Elane (Elastase, neutrophil expressed) in Rattus norvegicus

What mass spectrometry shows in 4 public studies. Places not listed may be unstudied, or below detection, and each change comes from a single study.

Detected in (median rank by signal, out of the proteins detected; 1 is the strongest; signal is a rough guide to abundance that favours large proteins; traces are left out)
lung: #2100 of 5100 (1 study)
thymus: #2200 of 3800 (1 study)

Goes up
3 h after oleic acid vs before treatment [lung tissue of rats]: 11-fold (n=3)
6 h after oleic acid vs before treatment [lung tissue of rats]: 10-fold (n=3)
24 h after oleic acid vs before treatment [lung tissue of rats]: 1.7-fold (n=3)

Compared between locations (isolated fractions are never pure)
defect callus with scaffold vs contralateral bone, non-diabetic rats, 21 days [femoral bone tissue of rats]: 1.8-fold lower (n=4)
defect callus with scaffold vs contralateral bone, diabetic rats, 21 days [femoral bone tissue of rats]: 1.4-fold lower (n=4)
lung vs kidney [Rattus norvegicus]: quantified only in lung (n=4)